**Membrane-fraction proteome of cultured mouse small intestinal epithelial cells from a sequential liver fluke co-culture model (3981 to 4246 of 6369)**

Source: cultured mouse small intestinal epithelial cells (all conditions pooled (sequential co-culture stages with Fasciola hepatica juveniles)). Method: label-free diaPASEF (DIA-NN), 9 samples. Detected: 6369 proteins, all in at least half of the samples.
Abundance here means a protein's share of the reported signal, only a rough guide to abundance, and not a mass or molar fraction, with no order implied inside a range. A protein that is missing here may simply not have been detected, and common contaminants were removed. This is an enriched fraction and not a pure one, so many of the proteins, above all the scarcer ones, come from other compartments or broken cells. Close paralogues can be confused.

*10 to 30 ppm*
Aamp (Angio-associated migratory cell protein) [J3QN89]; Aatf (Protein AATF) [Q9JKX4]: usual location: nucleus and nucleolus; Abhd13 (Protein ABHD13) [Q80UX8]: usual location: membrane; Acad11 (Acyl-CoA dehydrogenase family member 11) [Q80XL6]: usual location: peroxisome and mitochondrion; Acyp1 (Acylphosphatase-1) [P56376]; Adck1 (AarF domain-containing protein kinase 1) [Q9D0L4]: usual location: mitochondrion; Adgre5 (Adhesion G protein-coupled receptor E5) [Q9Z0M6]: usual location: cell membrane and secreted; Aen (Apoptosis-enhancing nuclease) [Q9CZI9]: usual location: nucleus and nucleolus; Aig1 (Androgen-induced gene 1 protein) [Q9D8B1]: usual location: cell membrane; Akap13 (A-kinase anchor protein 13) [E9Q394]: usual location: cytoplasm and cytosol; Ano8 (Anoctamin-8) [Q6PB70]: usual location: cell membrane; Apeh (Acylamino-acid-releasing enzyme) [Q8R146]: usual location: cytoplasm; Arhgdib (Rho GDP-dissociation inhibitor 2) [Q61599]: usual location: cytoplasm and cytosol; Arid1b (AT-rich interactive domain-containing protein 1B) [E9Q4N7]: usual location: nucleus; Arl5a (ADP-ribosylation factor-like protein 5A) [Q80ZU0]; Armh3 (Armadillo-like helical domain-containing protein 3) [Q6PD19]: usual location: Golgi and cytoplasm; Arpin (Arpin) [Q9D0A3]: usual location: cell projection and lamellipodium; Arpp19 (cAMP-regulated phosphoprotein 19) [P56212]: usual location: cytoplasm; Atg7 (Ubiquitin-like modifier-activating enzyme ATG7) [Q9D906]: usual location: cytoplasm and preautophagosomal structure; Atp11c (Phospholipid-transporting ATPase 11C) [Q9QZW0]: usual location: cell membrane and endoplasmic reticulum; Atp2c1 (Calcium-transporting ATPase type 2C member 1) [Q80XR2]: usual location: Golgi; Bcr (Breakpoint cluster region protein) [Q6PAJ1]: usual location: postsynaptic density and cell projection; Birc6 (Dual E2 ubiquitin-conjugating enzyme/E3 ubiquitin-protein ligase BIRC6) [O88738]: usual location: Golgi and endosome; Blvra (Biliverdin reductase A) [Q9CY64]: usual location: cytoplasm and cytosol; Bola2 (BolA-like protein 2) [Q8BGS2]: usual location: cytoplasm and nucleus; Btbd1 (BTB/POZ domain-containing protein 1) [P58544]: usual location: cytoplasm.
Btf3l4 (Transcription factor BTF3 homolog 4) [Q9CQH7]; C2cd2 (C2 domain-containing protein 2) [E9Q3C1]: usual location: membrane; C4b (Complement C4-B) [P01029]: usual location: secreted and cell surface; Carhsp1 (Calcium-regulated heat stable protein 1) [Q9CR86]: usual location: cytoplasm and p-body; Cast (Calpastatin) [P51125]; Ccdc134 (Coiled-coil domain-containing protein 134) [Q8C7V8]: usual location: endoplasmic reticulum and secreted; Ccdc50 (Coiled-coil domain-containing protein 50) [Q810U5]: usual location: cytoplasm; Ccdc51 (Mitochondrial potassium channel) [Q3URS9]: usual location: mitochondrion; Ccdc71 (Coiled-coil domain-containing protein 71) [Q8VEG0]; Ccdc9 (Coiled-coil domain-containing protein 9) [Q8VC31]; Cdc26 (Anaphase-promoting complex subunit CDC26) [Q99JP4]: usual location: nucleus; Cdk2 (Cyclin-dependent kinase 2) [P97377]: usual location: cytoplasm and cytoskeleton; Cetn2 (Centrin-2) [Q9R1K9]: usual location: cytoplasm and cytoskeleton; Cetn3 (Centrin-3) [O35648]: usual location: cytoplasm and cytoskeleton; Chst7 (Carbohydrate sulfotransferase 7) [Q9EP78]: usual location: Golgi; Ciao2b (Cytosolic iron-sulfur assembly component 2B) [Q9D187]: usual location: nucleus and cytoplasm; Cldnd1 (Claudin domain-containing protein 1) [Q9CQX5]: usual location: cell junction and tight junction; Clip2 (CAP-Gly domain-containing linker protein 2) [Q9Z0H8]: usual location: cytoplasm and cytoskeleton; Clk3 (Dual specificity protein kinase CLK3) [O35492]: usual location: nucleus and cytoplasm; Cnot7 (CCR4-NOT transcription complex subunit 7) [Q60809]: usual location: nucleus and cytoplasm; Cog2 (Conserved oligomeric Golgi complex subunit 2) [Q921L5]: usual location: Golgi; Cog3 (Conserved oligomeric Golgi complex subunit 3) [Q8CI04]: usual location: Golgi; Cog4 (Conserved oligomeric Golgi complex subunit 4) [Q8R1U1]: usual location: cytoplasm and cytosol; Commd6 (COMM domain-containing protein 6) [Q3V4B5]: usual location: nucleus and cytoplasm; Cox19 (Cytochrome c oxidase assembly protein COX19) [Q8K0C8]: usual location: cytoplasm and cytosol; Crat (Carnitine O-acetyltransferase) [P47934]: usual location: endoplasmic reticulum and peroxisome.
Creb1 (Cyclic AMP-responsive element-binding protein 1) [Q01147]: usual location: nucleus; Crk (Adapter molecule crk) [Q64010]: usual location: cytoplasm and cell membrane; Crlf2 (Cytokine receptor-like factor 2) [Q8CII9]: usual location: cell membrane and secreted; Csgalnact1 (Chondroitin sulfate N-acetylgalactosaminyltransferase 1) [Q8BJQ9]: usual location: Golgi; Csk (Tyrosine-protein kinase CSK) [P41241]: usual location: cytoplasm and cell membrane; Cstb (Cystatin-B) [Q62426]: usual location: cytoplasm; Cul4a (Cullin-4A) [Q3TCH7]; Dab2ip (Disabled homolog 2-interacting protein) [Q3UHC7]: usual location: cytoplasm and cell membrane; Daglb (Diacylglycerol lipase-beta) [Q91WC9]: usual location: cell membrane; Dcun1d3 (DCN1-like protein 3) [Q8K0V2]: usual location: cell membrane and cytoplasm; Ddias (DNA damage-induced apoptosis suppressor protein) [Q6NZG4]: usual location: cytoplasm and nucleus; Ddx3y/Ddx3x (ATP-dependent RNA helicase DDX3Y) [Q62095]: usual location: cytoplasm and nucleus; Dennd10 (DENN domain-containing protein 10) [Q9D8N2]: usual location: late endosome; Dgat1 (Diacylglycerol O-acyltransferase 1) [Q9Z2A7]: usual location: endoplasmic reticulum; Dhfr (Dihydrofolate reductase) [P00375]: usual location: mitochondrion and cytoplasm; Dhx16 (Pre-mRNA-splicing factor ATP-dependent RNA helicase DHX16) [G3X8X0]; Dhx29 (ATP-dependent RNA helicase DHX29) [Q6PGC1]: usual location: cytoplasm; Dynlt1 (Dynein light chain Tctex-type 1) [P51807]: usual location: Golgi and cytoplasm; Eed (Polycomb protein EED) [Q921E6]: usual location: nucleus and chromosome; Eef1e1 (Eukaryotic translation elongation factor 1 epsilon-1) [Q9D1M4]: usual location: cytoplasm and nucleus; Efl1 (Elongation factor-like GTPase 1) [Q8C0D5]; Eif2ak3 (Eukaryotic translation initiation factor 2-alpha kinase 3) [Q9Z2B5]: usual location: endoplasmic reticulum; Eif2b1 (Translation initiation factor eIF2B subunit alpha) [Q99LC8]: usual location: cytoplasm and cytosol; Eif2s3y (Eukaryotic translation initiation factor 2 subunit 3, Y-linked) [Q9Z0N2]; Elp2 (Elongator complex protein 2) [Q91WG4]: usual location: cytoplasm and nucleus; Ep300/Crebbp (Histone acetyltransferase p300) [B2RWS6]: usual location: cytoplasm and nucleus.
Epm2aip1 (EPM2A-interacting protein 1) [Q8VEH5]: usual location: endoplasmic reticulum; Eri3 (ERI1 exoribonuclease 3) [Q8C460]; Etv6 (Transcription factor ETV6) [P97360]: usual location: nucleus; Exoc6b (Exocyst complex component 6B) [A6H5Z3]; Fam234a (Protein FAM234A) [Q8C0Z1]: usual location: membrane; Fam8a1 (Family with sequence similarity 8, member A1) [Q3URQ4]; Fbxo6 (F-box only protein 6) [Q9QZN4]: usual location: cytoplasm; Fhip2a (FHF complex subunit HOOK interacting protein 2A) [Q8CDM8]; Fkbp14 (Peptidyl-prolyl cis-trans isomerase FKBP14) [P59024]: usual location: endoplasmic reticulum; Fkrp (Ribitol 5-phosphate transferase FKRP) [Q8CG64]: usual location: Golgi and secreted; Fmnl3 (Formin-like protein 3) [Q6ZPF4]: usual location: cytoplasm and cell membrane; Fzd6 (Frizzled-6) [Q61089]: usual location: membrane and cell membrane; Gabpa (GA-binding protein alpha chain) [Q00422]: usual location: nucleus; Gcc1 (GRIP and coiled-coil domain-containing protein 1) [Q9D4H2]: usual location: cytoplasm and Golgi; Gk (Glycerol kinase) [Q64516]: usual location: mitochondrion and nucleus; Gmppb (Mannose-1-phosphate guanylyltransferase catalytic subunit beta) [Q8BTZ7]: usual location: cytoplasm; Golga1 (Golgin subfamily A member 1) [Q9CW79]: usual location: Golgi and cytoplasmic vesicle; Gramd1a (Protein Aster-A) [Q8VEF1]: usual location: endoplasmic reticulum and cell membrane; Gstm1 (Glutathione S-transferase Mu 1) [P10649]: usual location: cytoplasm; Gtf2b (Transcription initiation factor IIB) [P62915]: usual location: nucleus and chromosome; Gys1 (Glycogen [starch] synthase, muscle) [Q9Z1E4]; H13 (Histocompatibility 13) [A3KGR9]; Heatr3 (HEAT repeat-containing protein 3) [Q8BQM4]; Heg1 (Protein HEG homolog 1) [E9Q7X6]: usual location: cell membrane and cell junction; Hells (Lymphocyte-specific helicase) [Q60848]: usual location: nucleus; Hip1r (Huntingtin-interacting protein 1-related protein) [Q9JKY5]: usual location: cytoplasm and perinuclear region.
Hmgb3 (High mobility group protein B3) [O54879]: usual location: nucleus and chromosome; Hoxd8 (Homeobox protein Hox-D8) [P23463]: usual location: nucleus; Ilkap (Integrin-linked kinase-associated serine/threonine phosphatase 2C) [Q8R0F6]: usual location: cytoplasm; Ints14 (Integrator complex subunit 14) [Q8R3P6]: usual location: nucleus; Ints5 (Integrator complex subunit 5) [Q8CHT3]: usual location: nucleus and cytoplasm; Itga4 (Integrin alpha-4) [Q00651]: usual location: membrane; Jmjd6 (Bifunctional arginine demethylase and lysyl-hydroxylase JMJD6) [Q9ERI5]: usual location: nucleus and nucleoplasm; Jpt2 (Jupiter microtubule associated homolog 2) [Q6PGH2]: usual location: cytoplasm and nucleus; Keap1 (Kelch-like ECH-associated protein 1) [Q9Z2X8]: usual location: cytoplasm and nucleus; Kidins220 (Kinase D-interacting substrate of 220 kDa) [A0A1Y7VME9]; Kif13b (Kinesin family member 13B) [A0A286YCV9]; Lactb (Serine beta-lactamase-like protein LACTB, mitochondrial) [Q9EP89]: usual location: mitochondrion; Lama4 (Laminin subunit alpha-4) [P97927]: usual location: secreted and extracellular space; Leng8 (Leukocyte receptor cluster member 8 homolog) [Q8CBY3]; Leprot (Leptin receptor gene-related protein) [O89013]: usual location: Golgi and endosome membrane; Lhfpl6 (LHFPL tetraspan subfamily member 6 protein) [Q8BM86]: usual location: membrane; Lig3 (DNA ligase 3) [P97386]: usual location: nucleus; Llph (Protein LLP homolog) [Q9D945]: usual location: nucleus and nucleolus; Lrrc40 (Leucine-rich repeat-containing protein 40) [Q9CRC8]; Lypla2 (Acyl-protein thioesterase 2) [Q9WTL7]: usual location: cytoplasm; Mansc1 (MANSC domain-containing protein 1) [Q9CR33]: usual location: membrane; Map1lc3b (Microtubule-associated protein 1 light chain 3 beta) [Q9CQV6]: usual location: cytoplasmic vesicle and autophagosome membrane; Map2k3 (Dual specificity mitogen-activated protein kinase kinase 3) [O09110]; Map4k5 (Mitogen-activated protein kinase kinase kinase kinase 5) [Q8BPM2]: usual location: cytoplasm; Mapk9 (Mitogen-activated protein kinase 9) [Q9WTU6]: usual location: cytoplasm and nucleus; Mcmbp (Mini-chromosome maintenance complex-binding protein) [Q8R3C0]: usual location: nucleus.
Med16 (Mediator of RNA polymerase II transcription subunit 16) [Q6PGF3]: usual location: nucleus; Med20 (Mediator of RNA polymerase II transcription subunit 20) [Q9R0X0]: usual location: nucleus; Med23 (Mediator of RNA polymerase II transcription subunit 23) [Q80YQ2]: usual location: nucleus; Med24 (Mediator of RNA polymerase II transcription subunit 24) [Q99K74]: usual location: nucleus; Med30 (Mediator of RNA polymerase II transcription subunit 30) [Q9CQI9]: usual location: nucleus; Met (Hepatocyte growth factor receptor) [P16056]: usual location: membrane; Mettl16 (RNA N(6)-adenosine-methyltransferase METTL16) [Q9CQG2]: usual location: nucleus and cytoplasm; Mettl3 (N(6)-adenosine-methyltransferase catalytic subunit METTL3) [Q8C3P7]: usual location: nucleus and cytoplasm; Mff (Mitochondrial fission factor) [Q6PCP5]: usual location: mitochondrion and peroxisome; Mfsd8 (Major facilitator superfamily domain-containing protein 8) [Q8BH31]: usual location: endosome membrane and lysosome; Mms19 (MMS19 nucleotide excision repair protein homolog) [Q9D071]: usual location: nucleus and cytoplasm; Mospd1 (Motile sperm domain-containing protein 1) [Q8VEL0]: usual location: endoplasmic reticulum and Golgi; Mrm1 (rRNA methyltransferase 1, mitochondrial) [Q99J25]: usual location: mitochondrion; Mrpl42 (Large ribosomal subunit protein mL42) [Q9CPV3]: usual location: mitochondrion; Msrb2 (Methionine-R-sulfoxide reductase B2, mitochondrial) [Q78J03]: usual location: mitochondrion; Mterf2 (Transcription termination factor 2, mitochondrial) [Q8BKY8]: usual location: mitochondrion; Mtnd5 (NADH-ubiquinone oxidoreductase chain 5) [P03921]: usual location: mitochondrion; Myo10 (Unconventional myosin-X) [F8VQB6]: usual location: cytoplasm and cytosol; Myo18a (Unconventional myosin-XVIIIa) [Q9JMH9]: usual location: Golgi and cytoplasm; Naa20 (N-alpha-acetyltransferase 20) [P61600]: usual location: cytoplasm and nucleus; Nbn (Nibrin) [Q9R207]: usual location: nucleus and chromosome; Ndufa7 (NADH dehydrogenase [ubiquinone] 1 alpha subcomplex subunit 7) [Q9Z1P6]: usual location: mitochondrion; Ndufs4 (NADH dehydrogenase [ubiquinone] iron-sulfur protein 4, mitochondrial) [Q9CXZ1]: usual location: mitochondrion; Nfib (Nuclear factor 1 B-type) [P97863]: usual location: nucleus; Nfyc (Nuclear transcription factor Y subunit gamma) [P70353]: usual location: nucleus; Ngrn (Neugrin) [Q99KS2]: usual location: nucleus and secreted.
Nkrf (NF-kappa-B-repressing factor) [Q8BY02]: usual location: nucleus and nucleolus; Nol9 (Polynucleotide 5'-hydroxyl-kinase NOL9) [Q3TZX8]: usual location: nucleus and nucleolus; Nr3c1 (Glucocorticoid receptor) [P06537]: usual location: cytoplasm and nucleus; Nrm (Nurim) [Q8VC65]: usual location: nucleus; Nsun6 (tRNA (cytosine(72)-C(5))-methyltransferase NSUN6) [Q7TS68]: usual location: cytoplasm; Ntmt1 (N-terminal Xaa-Pro-Lys N-methyltransferase 1) [Q8R2U4]: usual location: nucleus; Nudcd1 (NudC domain-containing protein 1) [Q6PIP5]: usual location: cytoplasm and nucleus; Nudt5 (ADP-sugar pyrophosphatase) [Q9JKX6]: usual location: nucleus; Nus1 (Dehydrodolichyl diphosphate synthase complex subunit Nus1) [Q99LJ8]: usual location: endoplasmic reticulum; Orai1 (Calcium release-activated calcium channel protein 1) [Q8BWG9]: usual location: cell membrane and basolateral cell membrane; Parp16 (Protein mono-ADP-ribosyltransferase PARP16) [Q7TMM8]: usual location: endoplasmic reticulum; Pcdhgc3 (Protocadherin gamma-C3) [Q91XX1]; Pfas (Phosphoribosylformylglycinamidine synthase) [Q5SUR0]: usual location: cytoplasm; Pgls (6-phosphogluconolactonase) [Q9CQ60]: usual location: cytoplasm; Phf3 (PHD finger protein 3) [B2RQG2]; Pigg (Phosphatidylinositol glycan anchor biosynthesis, class G) [D3Z3Y1]; Pin1 (Peptidyl-prolyl cis-trans isomerase NIMA-interacting 1) [Q9QUR7]: usual location: nucleus and cytoplasm; Pip4k2c (Phosphatidylinositol 5-phosphate 4-kinase type-2 gamma) [Q91XU3]: usual location: endoplasmic reticulum and cytoplasm; Pkn2 (Serine/threonine-protein kinase N2) [Q8BWW9]: usual location: cytoplasm and nucleus; Pkp1 (Plakophilin-1) [P97350]: usual location: nucleus and cytoplasm; Pld1 (Phospholipase D1) [Q9Z280]: usual location: cytoplasm and perinuclear region; Plxna1 (Plexin-A1) [P70206]: usual location: cell membrane; Pnkd (Probable thioesterase PNKD) [Q69ZP3]: usual location: cell membrane and mitochondrion; Pnpo (Pyridoxine-5'-phosphate oxidase) [Q91XF0]; Pola1 (DNA polymerase alpha catalytic subunit) [P33609]: usual location: nucleus and cytoplasm; Pold1 (DNA polymerase delta catalytic subunit) [P52431]: usual location: nucleus.
Polr2g (DNA-directed RNA polymerase II subunit RPB7) [P62488]: usual location: nucleus; Ppat (Amidophosphoribosyltransferase) [Q8CIH9]; Pphln1 (Periphilin-1) [Q8K2H1]: usual location: nucleus and cytoplasm; Ppil4 (Peptidyl-prolyl cis-trans isomerase-like 4) [Q9CXG3]: usual location: nucleus; Ppm1a (Protein phosphatase 1A) [P49443]: usual location: nucleus and cytoplasm; Ppp1r10 (Serine/threonine-protein phosphatase 1 regulatory subunit 10) [Q80W00]: usual location: nucleus and chromosome; Ppp4r2 (Serine/threonine-protein phosphatase 4 regulatory subunit 2) [Q0VGB7]: usual location: cytoplasm and cytoskeleton; Ppp4r3a (Serine/threonine-protein phosphatase 4 regulatory subunit 3A) [Q6P2K6]: usual location: cytoplasm and cytoskeleton; Prelid1 (PRELI domain-containing protein 1, mitochondrial) [Q8R107]: usual location: mitochondrion; Prrc1 (Protein PRRC1) [Q3UPH1]: usual location: Golgi and cytoplasm; Psen1 (Presenilin-1) [P49769]: usual location: endoplasmic reticulum and Golgi; Psmb8 (Proteasome subunit beta type-8) [P28063]: usual location: cytoplasm and nucleus; Ptdss1 (Phosphatidylserine synthase 1) [Q99LH2]: usual location: endoplasmic reticulum; Ptpn9 (Tyrosine-protein phosphatase non-receptor type 9) [O35239]: usual location: cytoplasm; Ptrh1 (Probable peptidyl-tRNA hydrolase) [Q8BW00]; Pus10 (tRNA pseudouridine synthase Pus10) [Q9D3U0]: usual location: nucleus and cytoplasm; Pus7 (Pseudouridylate synthase 7 homolog) [Q91VU7]: usual location: nucleus; Qpctl (Glutaminyl-peptide cyclotransferase-like protein) [Q8BH73]: usual location: Golgi; Rad21 (Double-strand-break repair protein rad21 homolog) [Q61550]: usual location: nucleus and chromosome; Ramp2 (Receptor activity-modifying protein 2) [Q9WUP0]: usual location: cell membrane; Ranbp3 (Ran-binding protein 3) [Q9CT10]: usual location: cytoplasm and nucleus; Rapgef1 (CRK SH3-binding GNRP) [A0A5F8MPI9]; Rbm19 (Probable RNA-binding protein 19) [Q8R3C6]: usual location: nucleus and nucleolus; Reep3 (Receptor expression-enhancing protein 3) [Q99KK1]: usual location: endoplasmic reticulum; Rexo4 (RNA exonuclease 4) [Q6PAQ4]: usual location: nucleus and nucleolus; Ric8a (Chaperone Ric-8A) [Q3TIR3]: usual location: cytoplasm and cell cortex.
Rnf7 (RING-box protein 2) [Q9WTZ1]: usual location: cytoplasm and nucleus; Rrp7a (Ribosomal RNA-processing protein 7 homolog A) [Q9D1C9]: usual location: nucleus and nucleolus; Sacs (Sacsin) [Q9JLC8]: usual location: cytoplasm; Sh3kbp1 (SH3 domain-containing kinase-binding protein 1) [Q8R550]: usual location: cytoplasm and cytoskeleton; Shc1 (SHC-transforming protein 1) [P98083]: usual location: cytoplasm and cell junction; Sipa1l3 (Signal-induced proliferation-associated 1-like protein 3) [G3X9J0]: usual location: apical cell membrane; Sirt3 (NAD-dependent protein deacetylase sirtuin-3) [Q8R104]: usual location: mitochondrion and cytoplasm; Sirt4 (NAD-dependent protein lipoamidase sirtuin-4, mitochondrial) [Q8R216]: usual location: mitochondrion; Slc25a28 (Mitoferrin-2) [Q8R0Z5]: usual location: mitochondrion; Smarcd2 (SWI/SNF-related matrix-associated actin-dependent regulator of chromatin subfamily D member 2) [Q99JR8]: usual location: nucleus; Smyd2 (N-lysine methyltransferase SMYD2) [Q8R5A0]: usual location: cytoplasm and cytosol; Snip1 (Smad nuclear-interacting protein 1) [Q8BIZ6]: usual location: nucleus; Sp110 (Sp110 nuclear body protein) [Q8BVK9]: usual location: nucleus; Spag7 (Sperm-associated antigen 7) [Q7TNE3]: usual location: nucleus; Spart (Spartin) [Q8R1X6]: usual location: cytoplasm and midbody; Spats2 (Spermatogenesis-associated serine-rich protein 2) [Q8K1N4]: usual location: cytoplasm; Srek1 (Splicing regulatory glutamine/lysine-rich protein 1) [Q8BZX4]: usual location: nucleus; Stag1 (Cohesin subunit SA-1) [Q9D3E6]: usual location: nucleus and chromosome; Stam (Signal transducing adapter molecule 1) [P70297]: usual location: cytoplasm and early endosome membrane; Steep1 (STING ER exit protein) [Q8VDP2]: usual location: cytoplasm and endoplasmic reticulum; Suox (Sulfite oxidase, mitochondrial) [Q8R086]: usual location: mitochondrion; Taf15 (TAF15 RNA polymerase II, TATA box binding protein (TBP)-associated factor) [Q8BQ46]; Tanc1 (Protein TANC1) [Q0VGY8]: usual location: postsynaptic density; Taok2 (Serine/threonine-protein kinase TAO2) [Q6ZQ29]: usual location: cytoplasmic vesicle membrane and cytoplasm; Taok3 (Serine/threonine-protein kinase TAO3) [Q8BYC6]: usual location: cytoplasm and cell membrane; Tbc1d10a (TBC1 domain family member 10A) [P58802]: usual location: cell projection and microvillus.
Tcn2 (Transcobalamin-2) [O88968]: usual location: secreted; Tdrd7 (Tudor domain-containing protein 7) [Q8K1H1]: usual location: cytoplasm; Tfb2m (Dimethyladenosine transferase 2, mitochondrial) [Q3TL26]: usual location: mitochondrion; Thop1 (Thimet oligopeptidase) [Q8C1A5]: usual location: cytoplasm; Tmem59 (Transmembrane protein 59) [Q9QY73]: usual location: late endosome membrane and lysosome; Tmem87b (Transmembrane protein 87B) [Q8BKU8]: usual location: Golgi; Tmt1a (Methyltransferase like 7A1) [Q8C6B0]; Tom1 (Target of Myb1 membrane trafficking protein) [O88746]: usual location: cytoplasm and endosome membrane; Tox4 (TOX high mobility group box family member 4) [Q8BU11]: usual location: nucleus and chromosome; Trim16 (Tripartite motif-containing protein 16) [Q99PP9]: usual location: cytoplasm; Trim33 (E3 ubiquitin-protein ligase TRIM33) [Q99PP7]: usual location: nucleus; Trmt1 (tRNA (guanine(26)-N(2))-dimethyltransferase) [Q3TX08]: usual location: mitochondrion and nucleus; Uap1l1 (UDP-N-acetylhexosamine pyrophosphorylase-like protein 1) [Q3TW96]; Uba6 (Ubiquitin-like modifier-activating enzyme 6) [Q8C7R4]; Ube2c (Ubiquitin-conjugating enzyme E2 C) [Q9D1C1]; Ubfd1 (Ubiquitin domain-containing protein UBFD1) [Q78JW9]; Ubxn7 (UBX domain-containing protein 7) [Q6P5G6]: usual location: nucleus; Ulbp1 (UL16 binding protein 1) [D2CKI9]; Unc45a (Protein unc-45 homolog A) [Q99KD5]: usual location: cytoplasm and perinuclear region; Uprt (Uracil phosphoribosyltransferase homolog) [B1AVZ0]: usual location: cytoplasm and nucleus; Usp33 (Ubiquitin carboxyl-terminal hydrolase 33) [Q8R5K2]: usual location: cytoplasm and perinuclear region; Utp11 (Probable U3 small nucleolar RNA-associated protein 11) [Q9CZJ1]: usual location: nucleus and nucleolus; Vamp4 (Vesicle-associated membrane protein 4) [O70480]: usual location: Golgi; Vma22 (Vacuolar ATPase assembly protein VMA22) [Q8VE99]: usual location: endosome and lysosome; Vps37b (Vacuolar protein sorting-associated protein 37B) [Q8R0J7]: usual location: late endosome membrane; Wdfy2 (WD repeat and FYVE domain-containing protein 2) [Q8BUB4]: usual location: endosome and early endosome.
Wdhd1 (WD repeat and HMG-box DNA-binding protein 1) [P59328]: usual location: nucleus and nucleoplasm; Wdr37 (WD repeat-containing protein 37) [Q8CBE3]: usual location: cytoplasm and nucleus; Wdr45b (WD repeat domain phosphoinositide-interacting protein 3) [Q9CR39]: usual location: preautophagosomal structure and lysosome; Xrcc6 (X-ray repair cross-complementing protein 6) [P23475]: usual location: nucleus and chromosome; Xrn1 (5'-3' exoribonuclease 1) [P97789]: usual location: cytoplasm; Zc3h4 (Zinc finger CCCH domain-containing protein 4) [Q6ZPZ3]: usual location: chromosome.